== Pseudomonas putida PhoH-like protein (ybeZ) [Q88DN7] ==

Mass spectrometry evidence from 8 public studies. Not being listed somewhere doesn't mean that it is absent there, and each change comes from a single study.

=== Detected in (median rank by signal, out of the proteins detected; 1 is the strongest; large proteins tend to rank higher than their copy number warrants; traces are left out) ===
  cultured cells — rank 750 of 2100 (8 studies, middle half 650 to 780)

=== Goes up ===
  isoprenol vs no isoprenol [Pseudomonas putida KT2440 strain HGL0640 cultured in M9 glucose medium]: 1.8-fold (n=3)

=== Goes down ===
  CRISPRi PP_0813+PP_0814+PP_0815 vs control strain [Pseudomonas putida KT2440 CRISPRi strains engineered for isoprenol production]: 1.8-fold (n=3)